# Proteome of Butyrivibrio fibrisolvens DSM 3071 grown alone on fructose (1 to 215 of 1940)

Butyrivibrio fibrisolvens is a butyrate-producing, plant-fibre-degrading bacterium from the cow rumen. Here it was grown anaerobically as a single strain in YCFA medium with fructose as the added carbon source. Whole-cell protein from the harvested cell pellet was separated on a gel and measured by label-free mass spectrometry.

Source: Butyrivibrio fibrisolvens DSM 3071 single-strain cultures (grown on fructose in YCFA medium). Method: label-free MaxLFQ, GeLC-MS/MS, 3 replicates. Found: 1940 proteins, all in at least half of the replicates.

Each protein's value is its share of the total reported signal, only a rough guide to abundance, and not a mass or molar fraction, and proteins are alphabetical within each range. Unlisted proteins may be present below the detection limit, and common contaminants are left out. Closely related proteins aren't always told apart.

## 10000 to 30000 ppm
gene_or_accession,name
SHH69157.1,putative multiple sugar transport system substrate-binding protein
SHI15246.1,elongation factor Ts
SHI26151.1,"fructose-bisphosphate aldolase, class II"
SHI26979.1,elongation factor Tu
SHI29118.1,multiple sugar transport system ATP-binding protein
SHI34919.1,phosphoenolpyruvate carboxykinase (ATP)
SHI46994.1,arabinogalactan oligomer / maltooligosaccharide transport system substrate-binding protein
SHI72257.1,electron transfer flavoprotein alpha subunit
SHI72300.1,electron transfer flavoprotein beta subunit
SHI72338.1,butyryl-CoA dehydrogenase
SHI72378.1,3-hydroxybutyryl-CoA dehydrogenase
SHI72467.1,acetyl-CoA C-acetyltransferase
SHI83999.1,glyceraldehyde 3-phosphate dehydrogenase
SHI84055.1,phosphoglycerate kinase
SHI84552.1,small subunit ribosomal protein S1

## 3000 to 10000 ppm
id,name
SHH02081.1,NifU homolog involved in Fe-S cluster formation
SHH12083.1,Leucyl aminopeptidase (aminopeptidase T)
SHH12853.1,oligopeptide transport system substrate-binding protein
SHH53499.1,glutamate dehydrogenase (NADP+)
SHH83935.1,pyruvate phosphate dikinase
SHH89305.1,putative multiple sugar transport system substrate-binding protein
SHH89614.1,glucose-6-phosphate isomerase
SHI02920.1,superoxide reductase
SHI03827.1,"NDP-sugar epimerase, includes UDP-GlcNAc-inverting 4,6-dehydratase FlaA1 and capsular polysaccharide biosynthesis protein EpsC"
SHI05043.1,small subunit ribosomal protein S6
SHI10847.1,Threonine dehydrogenase
SHI17667.1,raffinose/stachyose/melibiose transport system substrate-binding protein
SHI18757.1,Rubrerythrin
SHI24056.1,"Acetyl-CoA carboxylase, carboxyltransferase component"
SHI24395.1,elongation factor G
SHI25606.1,2-dehydro-3-deoxyphosphogluconate aldolase / (4S)-4-hydroxy-2-oxoglutarate aldolase
SHI26862.1,phosphate butyryltransferase
SHI26869.1,butyrate kinase
SHI26927.1,large subunit ribosomal protein L1
SHI26939.1,large subunit ribosomal protein L10
SHI26946.1,large subunit ribosomal protein L7/L12
SHI26974.1,elongation factor G
SHI27005.1,large subunit ribosomal protein L4
SHI27032.1,small subunit ribosomal protein S3
SHI27063.1,large subunit ribosomal protein L5
SHI27155.1,DNA-directed RNA polymerase subunit alpha
SHI28351.1,"dTDP-glucose 4,6-dehydratase"
SHI28581.1,formate C-acetyltransferase
SHI28609.1,protein of unknown function
SHI29611.1,"fructose-bisphosphate aldolase, class II"
SHI53714.1,L-fucose isomerase
SHI53861.1,UDP-glucose 4-epimerase
SHI70787.1,putative aldouronate transport system substrate-binding protein
SHI72426.1,enoyl-CoA hydratase
SHI84107.1,triosephosphate isomerase
SHI85291.1,deoxyribose-phosphate aldolase
SHI86308.1,putative endopeptidase
SHI98348.1,"ATP-dependent Clp protease, protease subunit"
SHI98393.1,trigger factor

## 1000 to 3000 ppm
id,protein
SHH01852.1,thioredoxin
SHH02046.1,GGGtGRT protein
SHH02238.1,aspartate-semialdehyde dehydrogenase
SHH03206.1,6-phosphogluconolactonase
SHH03631.1,glutamate synthase (NADPH/NADH) small chain
SHH03667.1,ferredoxin--NADP+ reductase
SHH03747.1,Formate-tetrahydrofolate ligase
SHH03825.1,hypothetical protein SAMN02745229_00059
SHH03981.1,glucose-1-phosphate adenylyltransferase
SHH12914.1,phosphoglycerate mutase
SHH13802.1,glycerol-3-phosphate dehydrogenase
SHH41724.1,"Membrane protease subunit, stomatin/prohibitin family, contains C-terminal Zn-ribbon domain"
SHH42211.1,phosphoserine aminotransferase apoenzyme
SHH42247.1,D-3-phosphoglycerate dehydrogenase
SHH45839.1,basic membrane protein A
SHH46515.1,lactaldehyde reductase
SHH47466.1,phosphate acetyltransferase
SHH48201.1,uridine phosphorylase
SHH53624.1,elongation factor P
SHH54030.1,cell division protein FtsZ
SHH66770.1,multiple sugar transport system substrate-binding protein
SHH66942.1,"saccharopine dehydrogenase (NAD+, L-lysine forming)"
SHH69128.1,putative multiple sugar transport system ATP-binding protein
SHH69207.1,"Alcohol dehydrogenase, class IV"
SHH69564.1,multiple sugar transport system substrate-binding protein
SHH70392.1,transketolase
SHH70425.1,transketolase
SHH82532.1,3-deoxy-D-arabinoheptulosonate-7-phosphate synthase
SHH85117.1,putative aldouronate transport system substrate-binding protein
SHH85143.1,beta-fructofuranosidase
SHH85517.1,4-methyl-5(b-hydroxyethyl)-thiazole monophosphate biosynthesis
SHH87656.1,PmbA protein
SHH88385.1,ABC-2 type transport system ATP-binding protein
SHH88801.1,rod shape-determining protein MreB
SHH88963.1,hypothetical protein SAMN02745229_01087
SHH93979.1,Protein of unknown function
SHH94531.1,glycerate dehydrogenase
SHH94887.1,hypothetical protein SAMN02745229_01294
SHI03706.1,UDP-N-acetyl-D-galactosamine dehydrogenase
SHI04001.1,UDP-glucuronate decarboxylase
SHI04622.1,pyruvate-ferredoxin/flavodoxin oxidoreductase
SHI05024.1,single-strand DNA-binding protein
SHI11490.1,Adenylosuccinate synthetase
SHI12658.1,6-phosphofructokinase 1
SHI13905.1,arabinoxylan arabinofuranohydrolase
SHI15256.1,small subunit ribosomal protein S2
SHI15931.1,adenine phosphoribosyltransferase
SHI15944.1,chaperonin GroEL
SHI17362.1,flagellin
SHI17678.1,sucrose phosphorylase
SHI17688.1,alpha-galactosidase
SHI18379.1,simple sugar transport system substrate-binding protein
SHI18521.1,FKBP-type peptidyl-prolyl cis-trans isomerase 2
SHI18563.1,multiple sugar transport system substrate-binding protein
SHI18580.1,multiple sugar transport system ATP-binding protein
SHI20371.1,"GDPmannose 4,6-dehydratase"
SHI20392.1,dTDP-4-dehydrorhamnose reductase
SHI20474.1,rod shape-determining protein MreB
SHI20832.1,aldose 1-epimerase
SHI21986.1,Putative restriction endonuclease
SHI22822.1,ketol-acid reductoisomerase
SHI22864.1,branched-chain amino acid aminotransferase
SHI23304.1,large subunit ribosomal protein L21
SHI24023.1,"oxaloacetate decarboxylase, alpha subunit"
SHI24110.1,glycyl-tRNA synthetase
SHI24493.1,Aspartyl aminopeptidase
SHI25997.1,Uncharacterized protein family (UPF0051)
SHI26074.1,adenosylhomocysteine nucleosidase
SHI26124.1,"DNA-binding response regulator, OmpR family, contains REC and winged-helix (wHTH) domain"
SHI26144.1,hypothetical protein SAMN02745229_02531
SHI26914.1,transcription antitermination protein nusG
SHI26920.1,large subunit ribosomal protein L11
SHI27010.1,large subunit ribosomal protein L23
SHI27053.1,large subunit ribosomal protein L14
SHI27072.1,small subunit ribosomal protein S8
SHI27080.1,large subunit ribosomal protein L6
SHI27087.1,large subunit ribosomal protein L18
SHI27093.1,small subunit ribosomal protein S5
SHI27106.1,large subunit ribosomal protein L15
SHI27119.1,Adenylate kinase
SHI27149.1,small subunit ribosomal protein S4
SHI27642.1,diaminopimelate dehydrogenase
SHI28345.1,glucose-1-phosphate thymidylyltransferase
SHI28613.1,xylulokinase
SHI28932.1,transcription elongation factor GreA
SHI29268.1,Uncharacterized conserved protein YaaN involved in tellurite resistance
SHI29420.1,hypoxanthine phosphoribosyltransferase
SHI29565.1,alpha-glucosidase
SHI29943.1,asparaginyl-tRNA synthetase
SHI29994.1,GMP synthase (glutamine-hydrolysing)
SHI35976.1,carbamate kinase
SHI36203.1,methionine adenosyltransferase
SHI36298.1,6-phosphofructokinase
SHI40166.1,threonyl-tRNA synthetase
SHI40397.1,"cold shock protein (beta-ribbon, CspA family)"
SHI40534.1,4-hydroxy-tetrahydrodipicolinate synthase
SHI42405.1,"endo-1,4-beta-xylanase"
SHI46071.1,cysteine synthase A
SHI46329.1,orotidine-5'-phosphate decarboxylase
SHI46531.1,phosphoribosylformylglycinamidine cyclo-ligase
SHI47148.1,putative hydrolase of the HAD superfamily
SHI49258.1,3-oxoacyl-[acyl-carrier-protein] synthase II
SHI49305.1,3-oxoacyl-[acyl-carrier-protein] reductase
SHI49353.1,[acyl-carrier-protein] S-malonyltransferase
SHI51999.1,glucokinase
SHI52269.1,peptidyl-prolyl cis-trans isomerase B (cyclophilin B)
SHI53514.1,F-type H+-transporting ATPase subunit alpha
SHI53613.1,F-type H+-transporting ATPase subunit beta
SHI56469.1,spoIIIJ-associated protein
SHI58236.1,Polymer-forming protein
SHI58284.1,uridylate kinase
SHI58327.1,ribosome recycling factor
SHI58847.1,NusA antitermination factor
SHI62467.1,"transcriptional regulator, HxlR family"
SHI70019.1,ABC transporter
SHI70121.1,hypothetical protein SAMN02745229_03482
SHI72508.1,putative sigma-54 modulation protein
SHI72592.1,thioredoxin reductase (NADPH)
SHI72756.1,SseB protein N-terminal domain-containing protein
SHI77902.1,F-type H+-transporting ATPase subunit beta
SHI92496.1,IMP dehydrogenase
SHI92596.1,hypothetical protein SAMN02745229_03850
SHI93832.1,hypothetical protein SAMN02745229_03866
SHJ03122.1,purine-nucleoside phosphorylase
SHJ05842.1,phosphoglucomutase
SHJ08253.1,acetyl-CoA C-acetyltransferase

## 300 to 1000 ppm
id,protein_name
SHH12371.1,"ABC-type glycerol-3-phosphate transport system, substrate-binding protein"
SHH40870.1,recombination protein RecA
SHH42804.1,hypothetical protein SAMN02745229_00422
SHH46703.1,Flavorubredoxin
SHH52657.1,1-phosphofructokinase
SHH54618.1,dTDP-4-dehydrorhamnose reductase
SHH66505.1,Ribose 5-phosphate isomerase RpiB
SHH85794.1,beta-glucosidase
SHH87683.1,Zinc dependent phospholipase C
SHH89561.1,Cytidylate kinase
SHI12787.1,DNA-binding protein HU-beta
SHI13865.1,LL-diaminopimelate aminotransferase apoenzyme
SHI18440.1,Enterochelin esterase
SHI20779.1,molecular chaperone DnaK
SHI21763.1,enolase
SHI23093.1,hypothetical protein SAMN02745229_02239
SHI23211.1,histidinol dehydrogenase
SHI24041.1,Biotin-requiring enzyme
SHI24166.1,"DNA-binding regulatory protein, YebC/PmpR family"
SHI25488.1,"DNA-binding response regulator, OmpR family, contains REC and winged-helix (wHTH) domain"
SHI26952.1,DNA-directed RNA polymerase subunit beta
SHI26957.1,DNA-directed RNA polymerase subunit beta'
SHI28078.1,phosphoribosylaminoimidazolecarboxamide formyltransferase / IMP cyclohydrolase
SHI28617.1,Phosphomannomutase
SHI28945.1,"lysyl-tRNA synthetase, class 2"
SHI36567.1,"Regulator of protease activity HflC, stomatin/prohibitin superfamily"
SHI48475.1,leucyl-tRNA synthetase
SHI53182.1,aspartyl-tRNA synthetase
SHI58573.1,4-hydroxy-3-methylbut-2-en-1-yl diphosphate synthase
SHI61799.1,"glutamate-1-semialdehyde 2,1-aminomutase"
SHI72801.1,aspartyl aminopeptidase
SHI84711.1,electron transport complex protein RnfC
SHI85344.1,Xaa-Pro aminopeptidase
SHI98010.1,phosphoglucosamine mutase
SHI99591.1,5'-nucleotidase

Glycolytic enzymes rank high alongside the butyrate pathway: acetyl-CoA acetyltransferase, 3-hydroxybutyryl-CoA dehydrogenase, enoyl-CoA hydratase, butyryl-CoA dehydrogenase with its electron transfer flavoprotein partners, phosphate butyryltransferase and butyrate kinase. Several carbohydrate ABC transporter components, including oligosaccharide-binding proteins, are also among the most abundant proteins.